Homo sapiens FAIM (Fas apoptotic inhibitory molecule 1)

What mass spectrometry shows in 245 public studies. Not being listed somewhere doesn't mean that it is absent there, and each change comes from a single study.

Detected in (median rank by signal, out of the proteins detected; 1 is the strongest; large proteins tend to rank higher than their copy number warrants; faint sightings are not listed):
• blastocyst: rank 810 of 5800 (1 study)
• neural retina: rank 520 of 810 (1 study)
• SEM cells: rank 1900 of 8100 (1 study)
• bronchoalveolar lavage fluid: rank 940 of 1800 (1 study)
• OPM-2 cells: rank 2000 of 8100 (1 study)
• Hs 578T cells: rank 1900 of 5500 (1 study)
• RS4;11 cells: rank 2000 of 5800 (1 study)
• HEK293 Flp-In cells: rank 2400 of 8400 (1 study)
• Flp-In T-REx 293 cells: rank 2400 of 8300 (1 study)
• HEK293A cells: rank 1800 of 4400 (1 study)
• NCI-H1975 cells: rank 2400 of 7900 (1 study)
• COR-L24 cells: rank 2600 of 8500 (1 study)
• HEK293 cells: rank 2300 of 6600 (31 studies, middle half 1800 to 3100)
• mammary epithelial and breast cancer cell lines: rank 2000 of 4300 (1 study)
• HEK293T cells (Homo sapiens with Severe acute respiratory syndrome coronavirus 2): rank 2300 of 5200 (1 study)
• NALM-6 cells: rank 2900 of 8100 (1 study)
• KARPAS-45 cells: rank 1800 of 3400 (1 study)
• HMC3 cells: rank 2900 of 8200 (1 study)
• keratinocytes: rank 2300 of 4900 (1 study)
• QBI-293 cells: rank 2800 of 7000 (1 study)
• KM12 cells: rank 2200 of 4300 (1 study)
• Flp-In 293 cells: rank 2900 of 7700 (1 study)
• Huh7 xenograft tumor (Homo sapiens with Mus musculus): rank 2300 of 4400 (1 study)
• Kasumi-1 cells: rank 2300 of 4500 (1 study)
• BLM cells: rank 3100 of 7700 (1 study)
• HFFF2 cells (Homo sapiens with Human betaherpesvirus 5): rank 3000 of 6800 (1 study)
• HAP1 cells: rank 3100 of 7100 (10 studies, middle half 2600 to 4000)
• A549-ACE2 cells: rank 2600 of 5100 (1 study)
• A549-ACE2 cells (Homo sapiens with Severe acute respiratory syndrome coronavirus 2): rank 2600 of 5200 (1 study)
• monocyte-derived macrophages: rank 2600 of 5100 (2 studies)
• osteosarcoma cells: rank 3100 of 7100 (1 study)
• HEK293T cells: rank 2800 of 5600 (27 studies, middle half 2100 to 3300)
• trophectoderm-like cells: rank 3500 of 8600 (1 study)
• LOUCY cells: rank 2300 of 3600 (1 study)
• MDA-MB-468 cells: rank 4000 of 11000 (1 study)
• 293T cells: rank 3300 of 7600 (1 study)
• SK-N-BE(2)-C cells: rank 2600 of 4700 (1 study)
• 293T cells (Homo sapiens with Severe acute respiratory syndrome coronavirus 2): rank 3400 of 7600 (1 study)
• MelJuSo cells: rank 3200 of 6700 (1 study)
• SK-MEL-147 cells: rank 3500 of 8000 (1 study)
• T-REx-293 cells: rank 3400 of 7100 (2 studies, 3300 to 3400)
• embryonic stem cells: rank 3800 of 8900 (3 studies, 2500 to 6200)
• SaOS-2 cells: rank 3000 of 5400 (2 studies, 2500 to 3400)
• JeKo-1 cells: rank 3000 of 5500 (1 study)
• BE(2)-C cells: rank 3100 of 5400 (2 studies, 2100 to 4000)
• osteoblasts: rank 3500 of 7100 (1 study)
• SW480 cells: rank 3700 of 7900 (5 studies, 1700 to 4000)
• T47D cells: rank 2900 of 4800 (1 study)
• Caco-2 cells: rank 3600 of 7400 (1 study)
• bone marrow mesenchymal stem cells: rank 3600 of 7100 (1 study)
• BT-474 cells: rank 3400 of 6100 (3 studies, 2900 to 5300)
• thoracic aorta: rank 3600 of 6800 (1 study)
• Caco-2 cells (Homo sapiens with Severe acute respiratory syndrome coronavirus 2): rank 3800 of 7400 (1 study)
• A2780 cells: rank 3800 of 7300 (1 study)
• urothelial cells (Homo sapiens with BK polyomavirus): rank 3900 of 7500 (1 study)
• KYSE-270 cells: rank 4100 of 8300 (1 study)
• cancer cell lines: rank 3700 of 6900 (2 studies, 3100 to 4400)
• renal proximal tubular epithelial cells (Homo sapiens with BK polyomavirus): rank 3600 of 6400 (1 study)
• KBM-7 cells: rank 3900 of 7500 (1 study)
• renal proximal tubular epithelial cells: rank 3700 of 6400 (1 study)
• MIA PaCa-2 cells: rank 3700 of 6500 (6 studies, 2700 to 4700)
• LPS141 cells: rank 4200 of 8200 (1 study)
• urothelial cells: rank 4000 of 7500 (1 study)
• LNCaP AI cells: rank 3800 of 6700 (1 study)
• lymphoma cell lines: rank 4400 of 9100 (1 study)
• 1321N1 cells: rank 4800 of 11000 (1 study)
• induced pluripotent stem cells: rank 4200 of 7900 (5 studies, 3300 to 4600)
• colon cancer cells: rank 3700 of 6100 (1 study)
• A431 cells: rank 4200 of 8000 (2 studies, 3100 to 5400)
• Huh7 cells: rank 4500 of 9000 (4 studies, 3200 to 6000)
• Huh7 cells (Homo sapiens with Severe acute respiratory syndrome coronavirus 2): rank 4200 of 7600 (1 study)
• HCT-15 cells: rank 3500 of 5400 (1 study)
• SCaBER cells: rank 3500 of 5400 (1 study)
• pancreatic cancer cells: rank 4100 of 7000 (2 studies, 3400 to 4700)
• MFM223 and MDA-MB-231 cells: rank 4100 of 6900 (1 study)
• KM12C cells: rank 4000 of 6800 (1 study)
• EBC-1 cells: rank 4100 of 7100 (1 study)
• LM2 cells: rank 4200 of 7400 (1 study)
• SW620 cells: rank 4100 of 6800 (3 studies, 3800 to 4100)
• RCC4 cells: rank 3900 of 6300 (1 study)
• A549 cells: rank 4300 of 7700 (6 studies, 2400 to 5800)
• hESC-derived organoids: rank 4200 of 7200 (1 study)
• HCT116 cells: rank 4300 of 7500 (8 studies, middle half 4000 to 4700)
• EOL-1 cells: rank 3800 of 5900 (1 study)
• sperm: rank 4200 of 6800 (2 studies, 3000 to 5300)
• PSN1 cells: rank 4800 of 8900 (1 study)
• LS180 cells: rank 5300 of 11000 (1 study)
• SK-MEL-28 cells: rank 5300 of 11000 (1 study)
• synovial membrane: rank 4200 of 7000 (1 study)
• MM.1S cells: rank 4200 of 6900 (2 studies, 4100 to 4400)
• SUM159PT cells: rank 4100 of 6400 (2 studies, 3800 to 4400)
• Ewing sarcoma cells: rank 4400 of 7300 (1 study)
• NCI-H1568 cells: rank 4300 of 7200 (1 study)
• NCI-H2030 cells: rank 4600 of 7900 (1 study)
• mesangial cells: rank 4300 of 6800 (1 study)
• GSC456 glioblastoma stem cells: rank 4300 of 7000 (1 study)
• H441 cells: rank 4500 of 7600 (1 study)
• Jurkat cells: rank 4200 of 6400 (2 studies, 2000 to 6300)
• giant cell tumor of bone cells: rank 4400 of 7000 (1 study)
• MCF7 cells: rank 4600 of 7800 (7 studies, 2300 to 6000)
• NB4 cells: rank 4100 of 6000 (1 study)
• HepG2 cells: rank 4600 of 7500 (6 studies, 2900 to 6100)
• telencephalic organoids: rank 4100 of 5900 (1 study)
• GP2d cells: rank 4200 of 6200 (1 study)
• DLD-1 cells: rank 5100 of 8900 (3 studies, 3300 to 5800)
• LP-1 cells: rank 4900 of 8100 (1 study)
• OV81.2 cells: rank 4600 of 7200 (1 study)
• KM12SM cells: rank 4400 of 6700 (1 study)
• A375 cells: rank 5000 of 8500 (2 studies, 4600 to 5400)
• HFFF2 cells: rank 4500 of 6700 (1 study)
• TT cells: rank 4900 of 8100 (1 study)
• TEX cells: rank 4500 of 6800 (1 study)
• LS1034 cells: rank 4800 of 7900 (1 study)
• HT-29 cells: rank 4700 of 7500 (1 study)
• K029A cells: rank 4300 of 6300 (1 study)
• 22Rv1 cells: rank 4700 of 7300 (1 study)
• microglia: rank 4700 of 7200 (1 study)
• PANC-1 cells: rank 5100 of 8500 (2 studies, 5000 to 5100)
• fibroblasts: rank 4600 of 6800 (1 study)
• Calu-3 cells (Homo sapiens with Severe acute respiratory syndrome coronavirus 2): rank 4800 of 7400 (3 studies, 4500 to 4900)
• SH-SY5Y cells: rank 5400 of 9400 (3 studies, 2700 to 5900)
• Ramos cells: rank 4500 of 6700 (2 studies, 4300 to 4800)
• Calu-3 cells: rank 4800 of 7400 (2 studies, 4800 to 4900)
• LNCaP cells: rank 4900 of 7800 (2 studies, 4300 to 5600)
• fibroblasts (Homo sapiens with Human betaherpesvirus 5): rank 4600 of 6900 (1 study)
• GAMG cells: rank 4600 of 6600 (1 study)
• SNU-C5 cells: rank 5000 of 8000 (1 study)
• MEL202 R625G-DEG cells: rank 5000 of 7900 (1 study)
• SNU-C5 cells (Homo sapiens with Escherichia coli): rank 5400 of 9100 (1 study)
• HFFF-TERT fibroblasts (Homo sapiens with human cytomegalovirus): rank 5000 of 7300 (1 study)
• U2OS cells: rank 5600 of 8700 (2 studies, 4600 to 6500)
• head and neck squamous cell carcinoma tumor: rank 5900 of 9200 (1 study)
• K562 cells: rank 5600 of 8100 (1 study)
• prostate cancer cells: rank 6100 of 9600 (1 study)
• MDA-MB-231 cells: rank 6200 of 9300 (5 studies, 2900 to 6600)
• Merkel cell carcinoma xenograft tumor (Homo sapiens with Mus musculus): rank 6700 of 11000 (1 study)

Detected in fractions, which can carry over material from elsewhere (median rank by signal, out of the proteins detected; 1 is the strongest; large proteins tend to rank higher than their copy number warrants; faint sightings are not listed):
• HEK293F cells, cytosol: rank 860 of 2900 (1 study)
• BLaER1 cells, chromatin: rank 1400 of 4800 (1 study)
• SW480 cells, culture medium: rank 1500 of 5100 (1 study)
• HEK293F cells, cytoplasm: rank 1700 of 5700 (1 study)

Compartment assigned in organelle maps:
• cytosol: Flp-In 293 cells, HEK293 cells, SGBS adipocytes, SGBS preadipocytes, CFBE41o- cells

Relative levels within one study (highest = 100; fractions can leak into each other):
• HCC2157 cells 100, HCC1599 cells 62, MDA-MB-468 cells 48, MDA-MB-453 cells 47, down to SUM185PE cells 32
• RS4;11 cells 100, EOL-1 cells 25, NB4 cells 21, OCI-AML2 cells 10, down to KG-1 cells 6
• COR-L24 cells 100, KYSE-270 cells 41, TT cells 23, SU.86.86 cells 9
• HEK293T cells 100, CAL-33 cells 24, Jurkat cells 16, SK-N-AS cells 11
• HuH-6 cells 100, SNU-182 cells 90, PLC/PRF/5 cells 69, PH5CH hepatocytes 68, down to Hep3B cells 35
• NCI-H1975 cells 100, A431 cells 67, BLM cells 59, SK-MEL-147 cells 48, down to SK-MEL-2 cells 8
• HEK293 cells 100, GAMG cells 16, A549 cells 9, MCF7 cells 8, down to RKO cells 2
• Huh-6 cells 100, SNU-182 cells 90, PLC/PRF/5 cells 69, PH5CH cells 67, down to Hep3B cells 35
• MOLM-16 cells 100, NOMO-1 cells 29, K562 cells 16

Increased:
• gemcitabine (20 nM, 24 h) vs untreated — human A375 melanoma cells — 1.7-fold (n=3)
• dexamethasone (1 µM, 48 h) vs untreated — human A549 lung adenocarcinoma cells — 4.1-fold (n=4)
• nsp15 H235A EndoU mutant vs wild-type SARS-CoV-2 (72 h) — human stem cell-derived lung alveolar type II epithelial cells — 1.9-fold (n=3)
• osteogenic induction for 14 days vs growth medium (day 0), mock control cells — human ASC/TERT1 adipose-derived mesenchymal stem cells carrying an empty vector — 2.7-fold (n=3)
• osteogenic induction for 14 days vs growth medium (day 0), control shRNA cells — human ASC/TERT1 adipose-derived mesenchymal stem cells carrying a control shRNA vector — 3.8-fold (n=3)
• EBV infection (2 days) vs uninfected — primary B cells isolated from human peripheral blood and cultured — 1.7-fold (n=3)
• EBV infection (7 days) vs uninfected — primary B cells isolated from human peripheral blood and cultured — 1.8-fold (n=3)
• EBV infection (14 days) vs uninfected — primary B cells isolated from human peripheral blood and cultured — 1.8-fold (n=3)
• SARS-CoV-2 infection (24 h) vs mock — human Calu-3 cells — 1.3-fold (n=3)
• Torin vs DMSO — cultured human cells (FamC set) — 1.3-fold (n=4)
• BRG1 knockout after 8 months vs early time point — human HCT116 colorectal cancer cells — 1.4-fold (n=2)
• heat shock vs control — crude chromatin fraction of human HEK293 cells — 5.6-fold (n=3)
• heat shock followed by recovery vs control — crude chromatin fraction of human HEK293 cells — 5.1-fold (n=3)
• MG132 vs DMSO in cysteine-free medium — human HEK293T cells — 1.6-fold (n=4)
• day 8 vs day 0 of neuronal differentiation — H9 human embryonic stem cells differentiating into induced neurons by NGN2 induction — 1.3-fold (n=2)
• day 10 vs day 0 of neuronal differentiation — H9 human embryonic stem cells differentiating into induced neurons by NGN2 induction — 1.4-fold (n=2)
• day 12 vs day 0 of neuronal differentiation — H9 human embryonic stem cells differentiating into induced neurons by NGN2 induction — 1.6-fold (n=2)
• iPSC 201B7 vs parental dermal fibroblasts — human induced pluripotent stem cells 201B7 vs human dermal fibroblasts HDF1388 in culture — 1.8-fold (n=3)
• day 17 of differentiation vs day 0 — human induced pluripotent stem cells differentiated into keratinocytes in culture — 2.1-fold (n=5)
• day 4 of differentiation vs day 0 iPSCs — human Ff-I01 iPSCs differentiated into hepatocyte-like cells in 2D culture — 1.4-fold (n=2)
• day 7 of differentiation vs day 0 iPSCs — human Ff-I01 iPSCs differentiated into hepatocyte-like cells in 2D culture — 1.7-fold (n=3)
• RNF19B activation vs non-targeting control, both after CTL019 CAR-T cells — human JeKo-1 mantle cell lymphoma cells with CRISPR activation — 1.5-fold (n=3)
• dexamethasone vs solvent control — human MM1.S multiple myeloma cells — 1.9-fold (n=4)
• dexamethasone plus spironolactone 10 µM vs solvent control — human MM1.S multiple myeloma cells — 1.8-fold (n=4)
• day 8 vs day 0 of neuronal induction, 3D culture — human ReNcell neural stem cells differentiated into neurons — 1.5-fold (n=2)
• day 18 vs day 0 of neuronal induction, 3D culture — human ReNcell neural stem cells differentiated into neurons — 1.4-fold (n=2)

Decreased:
• 6 Gy irradiation (48 h) vs untreated, in PBRM1 knockout cells — human 1BR3-hTERT immortalized fibroblasts — 1.9-fold (n=2)
• DZNep vs vehicle, SARS-CoV-2 infected — human A549-ACE2 cells — quantified only in SARS-CoV-2 vehicle (n=4)
• 24 h after induction vs uninduced, both DMSO vehicle — chromatin fraction of human BLaER1 cells — 2.8-fold (n=3)
• TGFB1 (10 ng/mL, 48 h) vs untreated — human HCCLM3 hepatocellular carcinoma cells — 1.8-fold (n=3)
• auxin-induced UPF1 depletion (24 h) vs DMSO — human HCT116 cells with auxin-inducible degron-tagged UPF1 — 1.6-fold (n=4)
• MRPS27 knockout vs wild type — human HEK293 cells — 2.6-fold (n=4)
• MRPS31 knockout vs wild type — human HEK293 cells — 1.8-fold (n=4)
• ATP5F1B knockout vs wild type — human HEK293 cells — 1.6-fold (n=3)
• doxycycline-induced SPG7 E409Q vs uninduced (DMSO) — human HEK cells with inducible His-tagged SPG7 — 1.6-fold (n=5)
• chronic heat stress 39 °C for 4 days vs 37 °C, Hsp90α knockout — human HEK293T cells — 1.7-fold (n=3)
• chronic heat stress 39 °C for 4 days vs 37 °C, Hsp90β knockout — human HEK293T cells — 1.9-fold (n=3)
• acetaminophen vs DMSO vehicle — human HepG2 hepatoma cells — 1.7-fold (n=3)
• PHD2 and GSTP1 double knockout vs control — human HT29 colorectal cancer cells — 2.3-fold (n=3)
• induced hepatocytes vs iPSCs, both control — induced hepatocytes differentiated from human iPSCs in culture vs human induced pluripotent stem cells — quantified only in iPSC control (n=5)
• day 60 vs day 5 of maturation, cTnC D65A mutant — human iPSC-derived cardiomyocytes — 9.6-fold (n=3)
• passage 0 vs day 17 of differentiation — human induced pluripotent stem cells differentiated into keratinocytes in culture — 1.5-fold (n=5)
• day 17 of differentiation vs day 0 iPSCs — human Ff-I01 iPSCs differentiated into hepatocyte-like cells in 2D culture — 2.4-fold (n=2)
• CTL019 CAR-T cells (3 days) vs no CAR-T cells, non-targeting control — human JeKo-1 mantle cell lymphoma cells with CRISPR activation — 2.2-fold (n=3)
• 10 nM R1881 vs ethanol vehicle — human LNCaP cells grown in charcoal-stripped serum medium — 1.6-fold (n=3)
• compound T (48 h) vs DMSO — human LNCaP cells — 2-fold (n=3)
• FGF4 (24 h) vs control — human MCF-7 breast cancer cells — 1.6-fold (n=3)
• tamoxifen-resistant (TAMR) vs parental, both serum-starved and unstimulated — human MCF7 breast cancer cells — 2.2-fold (n=3)
• IFNγ (250 U/ml, 48 h) vs untreated — human MD55A3 melanoma cells — quantified only in Untreated (n=2)
• WEHI-092 (10 µM, 24 h) vs DMSO — human MDA-MB-231 breast cancer cells — 2-fold (n=5)
• WEHI-092 (10 µM, 24 h) vs DMSO — human MDA-MB-231 breast cancer cells — 1.7-fold (n=4)
• WEHI-092 (24 h) vs DMSO — human MDA-MB-231 breast cancer cells — 2-fold (n=5)
• JPH203 vs untreated — human MIA PaCa-2 pancreatic cancer cells — 1.3-fold (n=3)
• IFN-γ (48 h) vs no IFN-γ, both with PTP4A1 siRNA — human NCI-H1944 lung adenocarcinoma cells — 1.5-fold (n=3)
• PRLX-93936 (500 nM, 10 h) vs DMSO — human PANC-1 pancreatic cancer cells — 1.9-fold (n=3)
• 5 uM brequinar (24 h) vs DMSO — human PaTu-8902 pancreatic cancer cells — 1.5-fold (n=3)
• 5 uM brequinar (24 h) vs DMSO — human PaTu-8988T pancreatic cancer cells — 1.4-fold (n=3)
• PC3 prostate cancer cells vs benign RWPE-1 cells, both in MEM — human PC3 prostate cancer cells vs human RWPE-1 benign prostate epithelial cells — 2.5-fold (n=3)
• signet ring carcinoma cells vs non-cancerous epithelial cells — laser-microdissected cells from formalin-fixed prostate tissue of a patient with signet ring cell carcinoma — 3.6-fold (n=3)
• KSFM vs MEM culture medium in RWPE-1 cells — human RWPE-1 benign prostate epithelial cells — 1.7-fold (n=3)
• 10 µM TBBPA vs DMSO (8 days) — in vitro differentiated human SGBS adipocytes — 2.1-fold (n=4)
• 10 µM TCBPA vs DMSO (8 days) — in vitro differentiated human SGBS adipocytes — 1.7-fold (n=4)
• differentiation for 10 days vs undifferentiated, wild type — human SH-SY5Y neuroblastoma cells — 1.6-fold (n=3)
• 500 nM decitabine vs untreated — human SKOV3-IP1 ovarian cancer cells — quantified only in control (n=3)
• hypoxia vs normoxia, both at pH 7.4 — human SW1222 colorectal cancer cells — 1.8-fold (n=3)
• temozolomide for 6 days vs untreated — human U251 glioblastoma cells under continuous temozolomide treatment — 1.6-fold (n=5)

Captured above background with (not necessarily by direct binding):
• ARL6IP1 homodimer (V1-ARL6IP1/V2-ARL6IP1) pull-down vs Venus control — GFP-Trap pull-downs from human HEK293T cells transiently expressing split-Venus constructs — 2.4-fold (n=3)
• GPER1-APEX2 proximity labelling vs APEX2-NES control — streptavidin pull-downs of biotinylated proteins from human HEK293T cells transiently expressing APEX2 fusion proteins — 3-fold (n=3)
• GPER1-APEX2 with estradiol vs APEX2-NES control — streptavidin pull-downs of biotinylated proteins from human HEK293T cells transiently expressing APEX2 fusion proteins — 3.1-fold (n=3)
• Flag-p62 pull-down vs empty vector pull-down — anti-Flag pull-downs from human HEK293T cells — quantified only in Flag-p62 (n=3)

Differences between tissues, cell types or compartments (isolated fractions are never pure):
• membrane/organelle fraction vs cytosol, resting cells — Homo sapiens CD4+ T cells — 3.5-fold lower (n=3)
• nuclear fraction vs cytoplasmic fraction — Homo sapiens HEK293F cells — 3.8-fold lower (n=4)
• hiPS cells vs HEK293 cells, both carrying inducible KRAB-dCas9 — Homo sapiens — 11-fold lower (n=3)

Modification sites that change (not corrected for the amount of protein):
• K60 acetylation (Q9NVQ4): HDAC3 knockout with catalytically inactive HDAC3 vs wild type — human HAP1 cells — 1.5-fold lower (n=3)